Title: atg-16.2 – Autophagic-related protein 16.2 in Caenorhabditis elegans

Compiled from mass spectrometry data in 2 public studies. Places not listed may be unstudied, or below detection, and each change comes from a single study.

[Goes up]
- cisplatin (300 ug/ml, 6 h) vs untreated, in sek-1 mutants [1-day-old adult Caenorhabditis elegans sek-1 mutant worms]: 1.3-fold (n=4)

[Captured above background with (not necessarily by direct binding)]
- Sip1 pull-down vs pre-immune serum control, at 20 °C [antiserum co-immunoprecipitations from lysate of mixed-stage Caenorhabditis elegans worms]: quantified only in Sip1 20 °C (n=3)
- Hsp16.2 pull-down vs pre-immune serum control, at 20 °C [antiserum co-immunoprecipitations from lysate of mixed-stage Caenorhabditis elegans worms]: quantified only in Hsp16.2 20 °C (n=3)